Tb927.11.10770 (VHS domain containing protein, putative) in Trypanosoma brucei [Tb927.11.10770:mRNA-p1]

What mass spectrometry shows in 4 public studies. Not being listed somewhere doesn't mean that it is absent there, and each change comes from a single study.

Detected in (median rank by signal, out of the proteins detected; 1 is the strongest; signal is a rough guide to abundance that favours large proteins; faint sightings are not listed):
• cultured cells [#1400 of 3900 (2 studies, 990 to 1700)]
• bloodstream form [#2700 of 3900 (1 study)]

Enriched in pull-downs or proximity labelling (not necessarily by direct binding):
• TbTOM1-mNeonGreen pull-down vs mNeonGreen alone, in anti-mNeonGreen pull-downs from cryomilled Trypanosoma brucei cells: 6400x (n=2)